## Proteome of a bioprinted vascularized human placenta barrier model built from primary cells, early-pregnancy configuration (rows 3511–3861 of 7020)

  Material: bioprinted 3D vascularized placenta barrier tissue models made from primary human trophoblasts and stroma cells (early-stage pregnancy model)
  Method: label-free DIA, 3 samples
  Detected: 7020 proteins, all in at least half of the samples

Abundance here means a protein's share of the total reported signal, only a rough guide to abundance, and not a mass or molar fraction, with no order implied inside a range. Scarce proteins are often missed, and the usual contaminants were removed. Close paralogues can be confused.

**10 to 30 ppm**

| gene | protein id | description |
| --- | --- | --- |
| ACSF3 | Q4G176 | Malonate--CoA ligase ACSF3, mitochondrial |
| AFAP1L1 | Q8TED9 | Actin filament-associated protein 1-like 1 |
| AGPAT2 | O15120 | 1-acyl-sn-glycerol-3-phosphate acyltransferase beta |
| AHNAK2 | Q8IVF2 | Protein AHNAK2 |
| AK6 | Q9Y3D8 | Adenylate kinase isoenzyme 6 |
| ALPP | P05187 | Alkaline phosphatase, placental type |
| AMOT | Q4VCS5 | Angiomotin |
| ANAPC2 | Q9UJX6 | Anaphase-promoting complex subunit 2 |
| ANAPC7 | Q9UJX3 | Anaphase-promoting complex subunit 7 |
| ANKHD1 | Q8IWZ3 | Ankyrin repeat and KH domain-containing protein 1 |
| ANXA8 | P13928 | Annexin A8 |
| APPL2 | Q8NEU8 | DCC-interacting protein 13-beta |
| ARFIP1 | P53367 | Arfaptin-1 |
| ARHGEF16 | Q5VV41 | Rho guanine nucleotide exchange factor 16 |
| ASH2L | Q9UBL3 | Set1/Ash2 histone methyltransferase complex subunit ASH2 |
| ATG2B | Q96BY7 | Autophagy-related protein 2 homolog B |
| ATP13A3 | Q9H7F0 | Polyamine-transporting ATPase 13A3 |
| ATP6AP2 | O75787 | Renin receptor |
| ATPAF2 | Q8N5M1 | ATP synthase mitochondrial F1 complex assembly factor 2 |
| B4GAT1 | O43505 | Beta-1,4-glucuronyltransferase 1 |
| BAK1 | Q16611 | Bcl-2 homologous antagonist/killer |
| BCKDHA | P12694 | 2-oxoisovalerate dehydrogenase subunit alpha, mitochondrial |
| BCKDHB | P21953 | 2-oxoisovalerate dehydrogenase subunit beta, mitochondrial |
| BCKDK | O14874 | Branched-chain alpha-ketoacid dehydrogenase kinase |
| BET1L | Q9NYM9 | BET1-like protein |
| BICD2 | Q8TD16 | Protein bicaudal D homolog 2 |
| BUD31 | P41223 | Protein BUD31 homolog |
| C1R | P00736 | Complement C1r subcomponent |
| C4A | P0C0L4 | Complement C4-A |
| CBS | P35520 | Cystathionine beta-synthase |
| CBX3 | Q13185 | Chromobox protein homolog 3 |
| CC2D1B | Q5T0F9 | Coiled-coil and C2 domain-containing protein 1B |
| CCDC127 | Q96BQ5 | Coiled-coil domain-containing protein 127 |
| CCPG1 | Q9ULG6 | Cell cycle progression protein 1 |
| CD63 | P08962 | CD63 antigen |
| CDC123 | O75794 | Translation initiation factor eIF2 assembly protein |
| CDC27 | P30260 | Cell division cycle protein 27 homolog |
| CDC73 | Q6P1J9 | Parafibromin |
| CDKAL1 | Q5VV42 | Threonylcarbamoyladenosine tRNA methylthiotransferase |
| CFH | P08603 | Complement factor H |
| CHMP1B | Q7LBR1 | Charged multivesicular body protein 1b |
| CHMP6 | Q96FZ7 | Charged multivesicular body protein 6 |
| CKM | P06732 | Creatine kinase M-type |
| CLDND1 | Q9NY35 | Claudin domain-containing protein 1 |
| CLIC5 | Q9NZA1 | Chloride intracellular channel protein 5 |
| CLPP | Q16740 | ATP-dependent Clp protease proteolytic subunit, mitochondrial |
| CLTCL1 | P53675 | Clathrin heavy chain 2 |
| CMTR1 | Q8N1G2 | Cap-specific mRNA (nucleoside-2'-O-)-methyltransferase 1 |
| CNBP | P62633 | CCHC-type zinc finger nucleic acid binding protein |
| CNOT10 | Q9H9A5 | CCR4-NOT transcription complex subunit 10 |
| CNOT7 | Q9UIV1 | CCR4-NOT transcription complex subunit 7 |
| CRISPLD2 | Q9H0B8 | Cysteine-rich secretory protein LCCL domain-containing 2 |
| CRKL | P46109 | Crk-like protein |
| CRNKL1 | Q9BZJ0 | Crooked neck-like protein 1 |
| CSPG4 | Q6UVK1 | Chondroitin sulfate proteoglycan 4 |
| CST3 | P01034 | Cystatin-C |
| CTIF | O43310 | CBP80/20-dependent translation initiation factor |
| DAB2IP | Q5VWQ8 | Disabled homolog 2-interacting protein |
| DCAF8 | Q5TAQ9 | DDB1- and CUL4-associated factor 8 |
| DDAH2 | O95865 | Putative hydrolase DDAH2 |
| DDX24 | Q9GZR7 | ATP-dependent RNA helicase DDX24 |
| DDX41 | Q9UJV9 | Probable ATP-dependent RNA helicase DDX41 |
| DENR | O43583 | Density-regulated protein |
| DGKZ | Q13574 | Diacylglycerol kinase zeta |
| DIPK2A | Q8NDZ4 | Divergent protein kinase domain 2A |
| DIS3L2 | Q8IYB7 | DIS3-like exonuclease 2 |
| DNAAF10 | Q96MX6 | Dynein axonemal assembly factor 10 |
| DNAJA4 | Q8WW22 | DnaJ homolog subfamily A member 4 |
| DNAJB12 | Q9NXW2 | DnaJ homolog subfamily B member 12 |
| DPH2 | Q9BQC3 | 2-(3-amino-3-carboxypropyl)histidine synthase subunit 2 |
| DPH5 | Q9H2P9 | Diphthine methyl ester synthase |
| DPM3 | Q9P2X0 | Dolichol-phosphate mannosyltransferase subunit 3 |
| DPY19L1 | Q2PZI1 | Protein C-mannosyl-transferase DPY19L1 |
| DTD1 | Q8TEA8 | D-aminoacyl-tRNA deacylase 1 |
| DYM | Q7RTS9 | Dymeclin |
| EARS2 | Q5JPH6 | Nondiscriminating glutamyl-tRNA synthetase EARS2, mitochondrial |
| ECSCR | Q19T08 | Endothelial cell-specific chemotaxis regulator |
| EEF2K | O00418 | Eukaryotic elongation factor 2 kinase |
| EHBP1 | Q8NDI1 | EH domain-binding protein 1 |
| EHHADH | Q08426 | Peroxisomal bifunctional enzyme |
| EI24 | O14681 | Etoposide-induced protein 2.4 homolog |
| EIF2D | P41214 | Eukaryotic translation initiation factor 2D |
| ELMO1 | Q92556 | Engulfment and cell motility protein 1 |
| EMG1 | Q92979 | Ribosomal RNA small subunit methyltransferase NEP1 |
| ENPP1 | P22413 | Ectonucleotide pyrophosphatase/phosphodiesterase family member 1 |
| EPB41L1 | Q9H4G0 | Band 4.1-like protein 1 |
| EPHB2 | P29323 | Ephrin type-B receptor 2 |
| ERCC3 | P19447 | General transcription and DNA repair factor IIH helicase/translocase subunit XPB |
| ERH | P84090 | Enhancer of rudimentary homolog |
| ERI1 | Q8IV48 | 3'-5' exoribonuclease 1 |
| ESAM | Q96AP7 | Endothelial cell-selective adhesion molecule |
| ESRP1 | Q6NXG1 | Epithelial splicing regulatory protein 1 |
| EWSR1 | Q01844 | RNA-binding protein EWS |
| EXTL2 | Q9UBQ6 | Exostosin-like 2 |
| F13B | P05160 | Coagulation factor XIII B chain |
| FAM210A | Q96ND0 | Protein FAM210A |
| FAM241A | Q8N8J7 | Uncharacterized protein FAM241A |
| FBXO7 | Q9Y3I1 | F-box only protein 7 |
| FGD4 | Q96M96 | FYVE, RhoGEF and PH domain-containing protein 4 |
| FIBP | O43427 | Acidic fibroblast growth factor intracellular-binding protein |
| FKBP14 | Q9NWM8 | Peptidyl-prolyl cis-trans isomerase FKBP14 |
| FOXO4 | P98177 | Forkhead box protein O4 |
| FURIN | P09958 | Furin |
| GABARAPL2 | P60520 | Gamma-aminobutyric acid receptor-associated protein-like 2 |
| GALNS | P34059 | N-acetylgalactosamine-6-sulfatase |
| GALT | P07902 | Galactose-1-phosphate uridylyltransferase |
| GCFC2 | P16383 | Intron Large complex component GCFC2 |
| GGCX | P38435 | Vitamin K-dependent gamma-carboxylase |
| GIMAP6 | Q6P9H5 | GTPase IMAP family member 6 |
| GLIPR2 | Q9H4G4 | Golgi-associated plant pathogenesis-related protein 1 |
| GNL2 | Q13823 | Nucleolar GTP-binding protein 2 |
| GOLM2 | Q6P4E1 | Protein GOLM2 |
| GOSR2 | O14653 | Golgi SNAP receptor complex member 2 |
| GPKOW | Q92917 | G-patch domain and KOW motifs-containing protein |
| GRPEL2 | Q8TAA5 | GrpE protein homolog 2, mitochondrial |
| GSTM2 | P28161 | Glutathione S-transferase Mu 2 |
| GSTT1 | P30711 | Glutathione S-transferase theta-1 |
| GSTT2 | P0CG29 | Glutathione S-transferase theta-2 |
| GTPBP4 | Q9BZE4 | GTP-binding protein 4 |
| HDAC2 | Q92769 | Histone deacetylase 2 |
| HERC2 | O95714 | E3 ubiquitin-protein ligase HERC2 |
| HMGB2 | P26583 | High mobility group protein B2 |
| HSDL1 | Q3SXM5 | Inactive hydroxysteroid dehydrogenase-like protein 1 |
| HSPA12B | Q96MM6 | Heat shock 70 kDa protein 12B |
| HYCC1 | Q9BYI3 | Hyccin |
| IER5 | Q5VY09 | Immediate early response gene 5 protein |
| IFT27 | Q9BW83 | Intraflagellar transport protein 27 homolog |
| IMPACT | Q9P2X3 | Protein IMPACT |
| INTS13 | Q9NVM9 | Integrator complex subunit 13 |
| IRAK4 | Q9NWZ3 | Interleukin-1 receptor-associated kinase 4 |
| ITGA4 | P13612 | Integrin alpha-4 |
| ITPR1 | Q14643 | Inositol 1,4,5-trisphosphate-gated calcium channel ITPR1 |
| JMJD6 | Q6NYC1 | Bifunctional arginine demethylase and lysyl-hydroxylase JMJD6 |
| KCMF1 | Q9P0J7 | E3 ubiquitin-protein ligase KCMF1 |
| KDELR1 | P24390 | ER lumen protein-retaining receptor 1 |
| KDM3B | Q7LBC6 | Lysine-specific demethylase 3B |
| KDM5C | P41229 | Lysine-specific demethylase 5C |
| KHNYN | O15037 | Protein KHNYN |
| KIF11 | P52732 | Kinesin-like protein KIF11 |
| KIF1C | O43896 | Kinesin-like protein KIF1C |
| KLHL4 | Q9C0H6 | Kelch-like protein 4 |
| LANCL2 | Q9NS86 | LanC-like protein 2 |
| LAS1L | Q9Y4W2 | Ribosomal biogenesis protein LAS1L |
| LIG4 | P49917 | DNA ligase 4 |
| LIMS4 | P0CW20 | LIM and senescent cell antigen-like-containing domain protein 4 |
| LIPA | P38571 | Lysosomal acid lipase/cholesteryl ester hydrolase |
| LPCAT1 | Q8NF37 | Lysophosphatidylcholine acyltransferase 1 |
| LRCH1 | Q9Y2L9 | Leucine-rich repeat and calponin homology domain-containing protein 1 |
| LSM12 | Q3MHD2 | Protein LSM12 |
| LSR | Q86X29 | Lipolysis-stimulated lipoprotein receptor |
| MANBA | O00462 | Beta-mannosidase |
| MAP2K6 | P52564 | Dual specificity mitogen-activated protein kinase kinase 6 |
| MAP4K5 | Q9Y4K4 | Mitogen-activated protein kinase kinase kinase kinase 5 |
| MASP1 | P48740 | Mannan-binding lectin serine protease 1 |
| MBLAC2 | Q68D91 | Acyl-coenzyme A thioesterase MBLAC2 |
| MDN1 | Q9NU22 | Midasin |
| MECP2 | P51608 | Methyl-CpG-binding protein 2 |
| MED12 | Q93074 | Mediator of RNA polymerase II transcription subunit 12 |
| MEPCE | Q7L2J0 | 7SK snRNA methylphosphate capping enzyme |
| MFF | Q9GZY8 | Mitochondrial fission factor |
| MFSD1 | Q9H3U5 | Lysosomal dipeptide transporter MFSD1 |
| MGAT5 | Q09328 | Alpha-1,6-mannosylglycoprotein 6-beta-N-acetylglucosaminyltransferase A |
| MICOS13 | Q5XKP0 | MICOS complex subunit MIC13 |
| MPDZ | O75970 | Multiple PDZ domain protein |
| MRPL22 | Q9NWU5 | Large ribosomal subunit protein uL22m |
| MRPL39 | Q9NYK5 | Large ribosomal subunit protein mL39 |
| MRPL4 | Q9BYD3 | Large ribosomal subunit protein uL4m |
| MRPL45 | Q9BRJ2 | Large ribosomal subunit protein mL45 |
| MRPS18B | Q9Y676 | Small ribosomal subunit protein mS40 |
| MRPS2 | Q9Y399 | Small ribosomal subunit protein uS2m |
| MRPS26 | Q9BYN8 | Small ribosomal subunit protein mS26 |
| MRPS28 | Q9Y2Q9 | Small ribosomal subunit protein bS1m |
| MRPS35 | P82673 | Small ribosomal subunit protein mS35 |
| MTA1 | Q13330 | Metastasis-associated protein MTA1 |
| MTIF2 | P46199 | Translation initiation factor IF-2, mitochondrial |
| MTMR2 | Q13614 | Phosphatidylinositol-3,5-bisphosphate 3-phosphatase MTMR2 |
| MUC1 | P15941 | Mucin-1 |
| MVK | Q03426 | Mevalonate kinase |
| MYCBP | Q99417 | c-Myc-binding protein |
| MYO10 | Q9HD67 | Unconventional myosin-X |
| NAA20 | P61599 | N-alpha-acetyltransferase 20 |
| NADK2 | Q4G0N4 | NAD kinase 2, mitochondrial |
| NAT1 | P18440 | Arylamine N-acetyltransferase 1 |
| NAXD | Q8IW45 | ATP-dependent (S)-NAD(P)H-hydrate dehydratase |
| NBEAL1 | Q6ZS30 | Neurobeachin-like protein 1 |
| NCK1 | P16333 | SH2/SH3 adapter protein NCK1 |
| NDUFA4 | O00483 | Cytochrome c oxidase subunit NDUFA4 |
| NDUFAF4 | Q9P032 | NADH dehydrogenase [ubiquinone] 1 alpha subcomplex assembly factor 4 |
| NDUFAF7 | Q7L592 | Protein arginine methyltransferase NDUFAF7, mitochondrial |
| NF2 | P35240 | Merlin |
| NFATC2 | Q13469 | Nuclear factor of activated T-cells, cytoplasmic 2 |
| NGLY1 | Q96IV0 | Peptide-N(4)-(N-acetyl-beta-glucosaminyl)asparagine amidase |
| NIFK | Q9BYG3 | MKI67 FHA domain-interacting nucleolar phosphoprotein |
| NIP7 | Q9Y221 | 60S ribosome subunit biogenesis protein NIP7 homolog |
| NIPBL | Q6KC79 | Nipped-B-like protein |
| NLRP1 | Q9C000 | NACHT, LRR and PYD domains-containing protein 1 |
| NMRAL1 | Q9HBL8 | NmrA-like family domain-containing protein 1 |
| NMT2 | O60551 | Glycylpeptide N-tetradecanoyltransferase 2 |
| NOC4L | Q9BVI4 | Nucleolar complex protein 4 homolog |
| NOCT | Q9UK39 | Nocturnin |
| NOP9 | Q86U38 | Nucleolar protein 9 |
| NPR3 | P17342 | Atrial natriuretic peptide receptor 3 |
| NR2F6 | P10588 | Nuclear receptor subfamily 2 group F member 6 |
| NT5DC2 | Q9H857 | 5'-nucleotidase domain-containing protein 2 |
| NUB1 | Q9Y5A7 | NEDD8 ultimate buster 1 |
| NUCKS1 | Q9H1E3 | Nuclear ubiquitous casein and cyclin-dependent kinase substrate 1 |
| NUDT19 | A8MXV4 | Acyl-coenzyme A diphosphatase NUDT19 |
| OPA3 | Q9H6K4 | Optic atrophy 3 protein |
| OTULINL | Q9NUU6 | Inactive ubiquitin thioesterase OTULINL |
| OXR1 | Q8N573 | Oxidation resistance protein 1 |
| PAM16 | Q9Y3D7 | Mitochondrial import inner membrane translocase subunit TIM16 |
| PANK2 | Q9BZ23 | Pantothenate kinase 2, mitochondrial |
| PARN | O95453 | Poly(A)-specific ribonuclease PARN |
| PDGFRB | P09619 | Platelet-derived growth factor receptor beta |
| PES1 | O00541 | Pescadillo homolog |
| PFDN2 | Q9UHV9 | Prefoldin subunit 2 |
| PFDN6 | O15212 | Prefoldin subunit 6 |
| PHKB | Q93100 | Phosphorylase b kinase regulatory subunit beta |
| PIGU | Q9H490 | GPI-anchor transamidase component PIGU |
| PMM1 | Q92871 | Phosphomannomutase 1 |
| PNPLA2 | Q96AD5 | Patatin-like phospholipase domain-containing protein 2 |
| POP1 | Q99575 | Ribonucleases P/MRP protein subunit POP1 |
| PPIL3 | Q9H2H8 | Peptidyl-prolyl cis-trans isomerase-like 3 |
| PPP1R3D | O95685 | Protein phosphatase 1 regulatory subunit 3D |
| PPP1R8 | Q12972 | Nuclear inhibitor of protein phosphatase 1 |
| PPP2CB | P62714 | Serine/threonine-protein phosphatase 2A catalytic subunit beta isoform |
| PPP2R5C | Q13362 | Serine/threonine-protein phosphatase 2A 56 kDa regulatory subunit gamma isoform |
| PPP3R1 | P63098 | Calcineurin subunit B type 1 |
| PREX1 | Q8TCU6 | Phosphatidylinositol 3,4,5-trisphosphate-dependent Rac exchanger 1 protein |
| PRKAB2 | O43741 | 5'-AMP-activated protein kinase subunit beta-2 |
| PRKAG2 | Q9UGJ0 | 5'-AMP-activated protein kinase subunit gamma-2 |
| PRKRA | O75569 | Interferon-inducible double-stranded RNA-dependent protein kinase activator A |
| PRTFDC1 | Q9NRG1 | Phosphoribosyltransferase domain-containing protein 1 |
| PSG2 | P11465 | Pregnancy-specific beta-1-glycoprotein 2 |
| PSMB9 | P28065 | Proteasome subunit beta type-9 |
| PTPRM | P28827 | Receptor-type tyrosine-protein phosphatase mu |
| PTS | Q03393 | 6-pyruvoyl tetrahydrobiopterin synthase |
| QTRT2 | Q9H974 | Queuine tRNA-ribosyltransferase accessory subunit 2 |
| RAB11FIP1 | Q6WKZ4 | Rab11 family-interacting protein 1 |
| RAB22A | Q9UL26 | Ras-related protein Rab-22A |
| RAB31 | Q13636 | Ras-related protein Rab-31 |
| RAB3B | P20337 | Ras-related protein Rab-3B |
| RAB3D | O95716 | Ras-related protein Rab-3D |
| RABEP2 | Q9H5N1 | Rab GTPase-binding effector protein 2 |
| RAE1 | P78406 | mRNA export factor RAE1 |
| RAVER1 | Q8IY67 | Ribonucleoprotein PTB-binding 1 |
| RB1 | P06400 | Retinoblastoma-associated protein |
| RDH10 | Q8IZV5 | Retinol dehydrogenase 10 |
| RELL1 | Q8IUW5 | RELT-like protein 1 |
| RFC2 | P35250 | Replication factor C subunit 2 |
| RIF1 | Q5UIP0 | Telomere-associated protein RIF1 |
| RILPL1 | Q5EBL4 | RILP-like protein 1 |
| RIOK3 | O14730 | Serine/threonine-protein kinase RIO3 |
| RNF123 | Q5XPI4 | E3 ubiquitin-protein ligase RNF123 |
| RNF31 | Q96EP0 | E3 ubiquitin-protein ligase RNF31 |
| RPA3 | P35244 | Replication protein A 14 kDa subunit |
| RPAP1 | Q9BWH6 | RNA polymerase II-associated protein 1 |
| RPS4Y1 | P22090 | Small ribosomal subunit protein eS4, Y isoform 1 |
| RPS6KB1 | P23443 | Ribosomal protein S6 kinase beta-1 |
| RRP7A | Q9Y3A4 | Ribosomal RNA-processing protein 7 homolog A |
| RSF1 | Q96T23 | Remodeling and spacing factor 1 |
| RTF2 | Q9BY42 | Replication termination factor 2 |
| RTL8C | A6ZKI3 | Retrotransposon Gag-like protein 8C |
| SAP130 | Q9H0E3 | Histone deacetylase complex subunit SAP130 |
| SAP18 | O00422 | Histone deacetylase complex subunit SAP18 |
| SBF1 | O95248 | Myotubularin-related protein 5 |
| SDF2 | Q99470 | Stromal cell-derived factor 2 |
| SELENOF | O60613 | Selenoprotein F |
| SEPTIN3 | Q9UH03 | Neuronal-specific septin-3 |
| SF1 | Q15637 | Splicing factor 1 |
| SGPL1 | O95470 | Sphingosine-1-phosphate lyase 1 |
| SH3BGRL | O75368 | Adapter SH3BGRL |
| SHCBP1 | Q8NEM2 | SHC SH2 domain-binding protein 1 |
| SIDT2 | Q8NBJ9 | SID1 transmembrane family member 2 |
| SIGIRR | Q6IA17 | Single Ig IL-1-related receptor |
| SIK3 | Q9Y2K2 | Serine/threonine-protein kinase SIK3 |
| SIN3A | Q96ST3 | Paired amphipathic helix protein Sin3a |
| SIRT2 | Q8IXJ6 | NAD-dependent protein deacetylase sirtuin-2 |
| SLC12A9 | Q9BXP2 | Solute carrier family 12 member 9 |
| SLC1A4 | P43007 | Neutral amino acid transporter A |
| SLC25A25 | Q6KCM7 | Mitochondrial adenyl nucleotide antiporter SLC25A25 |
| SLC27A3 | Q5K4L6 | Long-chain fatty acid transport protein 3 |
| SLC35A4 | L0R6Q1 | SLC35A4 upstream open reading frame protein |
| SLC35E1 | Q96K37 | Solute carrier family 35 member E1 |
| SLC43A2 | Q8N370 | Large neutral amino acids transporter small subunit 4 |
| SLC7A1 | P30825 | High affinity cationic amino acid transporter 1 |
| SLC7A2 | P52569 | Cationic amino acid transporter 2 |
| SMAP2 | Q8WU79 | Stromal membrane-associated protein 2 |
| SMARCAD1 | Q9H4L7 | SWI/SNF-related matrix-associated actin-dependent regulator of chromatin subfamily A containing DEAD/H box 1 |
| SMARCB1 | Q12824 | SWI/SNF-related matrix-associated actin-dependent regulator of chromatin subfamily B member 1 |
| SMARCD2 | Q92925 | SWI/SNF-related matrix-associated actin-dependent regulator of chromatin subfamily D member 2 |
| SMN1 | Q16637 | Survival motor neuron protein |
| SMPDL3A | Q92484 | Cyclic GMP-AMP phosphodiesterase SMPDL3A |
| SMYD5 | Q6GMV2 | Protein-lysine N-trimethyltransferase SMYD5 |
| SNX18 | Q96RF0 | Sorting nexin-18 |
| SPAG1 | Q07617 | Sperm-associated antigen 1 |
| SPECC1L | Q69YQ0 | Cytospin-A |
| SPNS1 | Q9H2V7 | Protein spinster homolog 1 |
| SPPL2A | Q8TCT8 | Signal peptide peptidase-like 2A |
| STAG1 | Q8WVM7 | Cohesin subunit SA-1 |
| STAM | Q92783 | Signal transducing adapter molecule 1 |
| STARD3NL | O95772 | STARD3 N-terminal-like protein |
| STBD1 | O95210 | Starch-binding domain-containing protein 1 |
| STC1 | P52823 | Stanniocalcin-1 |
| STK38L | Q9Y2H1 | Serine/threonine-protein kinase 38-like |
| STX3 | Q13277 | Syntaxin-3 |
| STX6 | O43752 | Syntaxin-6 |
| TAPBPL | Q9BX59 | Tapasin-related protein |
| TARS2 | Q9BW92 | Threonine--tRNA ligase, mitochondrial |
| TBC1D10B | Q4KMP7 | TBC1 domain family member 10B |
| TEP1 | Q99973 | Telomerase protein component 1 |
| TGFBR3 | Q03167 | Transforming growth factor beta receptor type 3 |
| THADA | Q6YHU6 | tRNA (32-2'-O)-methyltransferase regulator THADA |
| THOC1 | Q96FV9 | THO complex subunit 1 |
| TK2 | O00142 | Thymidine kinase 2, mitochondrial |
| TMCC3 | Q9ULS5 | Transmembrane and coiled-coil domain protein 3 |
| TMEM106B | Q9NUM4 | Transmembrane protein 106B |
| TMEM11 | P17152 | Transmembrane protein 11, mitochondrial |
| TMEM115 | Q12893 | Transmembrane protein 115 |
| TMEM179B | Q7Z7N9 | Transmembrane protein 179B |
| TMEM192 | Q8IY95 | Transmembrane protein 192 |
| TMEM63A | O94886 | Mechanosensitive cation channel TMEM63A |
| TMEM87B | Q96K49 | Transmembrane protein 87B |
| TNFAIP2 | Q03169 | Tumor necrosis factor alpha-induced protein 2 |
| TOMM34 | Q15785 | Mitochondrial import receptor subunit TOM34 |
| TP53RK | Q96S44 | EKC/KEOPS complex subunit TP53RK |
| TPM2 | P07951 | Tropomyosin beta chain |
| TPRG1L | Q5T0D9 | Tumor protein p63-regulated gene 1-like protein |
| TRAPPC11 | Q7Z392 | Trafficking protein particle complex subunit 11 |
| TRAPPC2L | Q9UL33 | Trafficking protein particle complex subunit 2-like protein |
| TRMT1L | Q7Z2T5 | tRNA (guanine(27)-N(2))-dimethyltransferase |
| TRMT5 | Q32P41 | tRNA (guanine(37)-N(1))-methyltransferase |
| TRMT6 | Q9UJA5 | tRNA (adenine(58)-N(1))-methyltransferase non-catalytic subunit TRM6 |
| TRRAP | Q9Y4A5 | Transformation/transcription domain-associated protein |
| TSNAX | Q99598 | Translin-associated protein X |
| TSPAN13 | O95857 | Tetraspanin-13 |
| TVP23B | Q9NYZ1 | Golgi apparatus membrane protein TVP23 homolog B |
| TXN2 | Q99757 | Thioredoxin, mitochondrial |
| UBE2A | P49459 | Ubiquitin-conjugating enzyme E2 A |
| UBL5 | Q9BZL1 | Ubiquitin-like protein 5 |
| UBP1 | Q9NZI7 | Upstream-binding protein 1 |
| UBR3 | Q6ZT12 | E3 ubiquitin-protein ligase UBR3 |
| UFC1 | Q9Y3C8 | Ubiquitin-fold modifier-conjugating enzyme 1 |
| UQCRH | P07919 | Cytochrome b-c1 complex subunit 6, mitochondrial |
| USP48 | Q86UV5 | Ubiquitin carboxyl-terminal hydrolase 48 |
| VAMP5 | O95183 | Vesicle-associated membrane protein 5 |
| WDR12 | Q9GZL7 | Ribosome biogenesis protein WDR12 |
| WDR37 | Q9Y2I8 | WD repeat-containing protein 37 |
| YTHDF2 | Q9Y5A9 | YTH domain-containing family protein 2 |
| ZDHHC13 | Q8IUH4 | Palmitoyltransferase ZDHHC13 |
| ZGPAT | Q8N5A5 | Zinc finger CCCH-type with G patch domain-containing protein |